## prkacaa (cAMP-dependent protein kinase catalytic subunit alpha) in Danio rerio

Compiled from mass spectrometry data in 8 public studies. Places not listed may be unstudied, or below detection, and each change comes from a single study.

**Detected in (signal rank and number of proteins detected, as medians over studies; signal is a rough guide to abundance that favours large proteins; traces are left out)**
• PAC2 cells	#660 of 6400 (1 study)
• gastrointestinal tract	#400 of 1700 (1 study)
• liver	#980 of 5200 (1 study)
• gut	#330 of 480 (1 study)
• endothelial cells	#1000 of 2000 (1 study)
• larval trunk	#2100 of 5700 (1 study)
• ventricle	#2100 of 5000 (1 study)
• atrium	#2200 of 5300 (1 study)
• embryo	#2900 of 7700 (1 study)